# Homo sapiens Homeobox protein Hox-B5 (HOXB5)

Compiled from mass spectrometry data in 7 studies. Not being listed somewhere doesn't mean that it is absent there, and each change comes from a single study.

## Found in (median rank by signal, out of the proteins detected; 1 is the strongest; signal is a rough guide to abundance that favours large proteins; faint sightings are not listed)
• IMR-90 cells | rank 1600 of 7500 (1 study)
• TIG-3 cells | rank 4200 of 6700 (1 study)
• SW480 cells | rank 5300 of 8800 (2 studies, 4700 to 6000)

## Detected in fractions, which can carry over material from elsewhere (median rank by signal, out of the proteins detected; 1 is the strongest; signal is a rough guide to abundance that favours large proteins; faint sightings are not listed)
• IMR-90 cells, soluble fraction | rank 1800 of 7100 (1 study)

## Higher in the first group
• early-stage non-small cell lung cancer tumours; large cell neuroendocrine carcinoma vs adenocarcinoma: 2.8x (n=10)
• human iPSC-derived patterned motor neurons; differentiation time point 10 vs time point 1: 7.7x (n=2)

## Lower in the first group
• proliferative early-passage human IMR90 lung fibroblasts; Inflachromene (5 days) vs untreated: 2.4x (n=3)
• human WI-38 fibroblast cells; aging vs control: 2.4x